# FTN_1072, Beta-lactamase in Francisella tularensis

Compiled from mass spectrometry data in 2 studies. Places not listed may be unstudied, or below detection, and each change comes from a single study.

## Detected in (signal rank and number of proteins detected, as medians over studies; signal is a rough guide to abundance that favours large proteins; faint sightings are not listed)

- cultured cells — no. 370 of 1300 (1 study)

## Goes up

- lpxD1 null mutant vs wild type, both at 21 °C, in membrane-enriched fraction of Francisella tularensis subsp. novicida U112 cultures: 1.6× (n=3)
- lpxD1 null mutant vs wild type, both at 25 °C, in membrane-enriched fraction of Francisella tularensis subsp. novicida U112 cultures: 1.6× (n=3)

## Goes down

- lpxL null mutant vs wild type, both at 21 °C, in membrane-enriched fraction of Francisella tularensis subsp. novicida U112 cultures: 1.7× (n=3)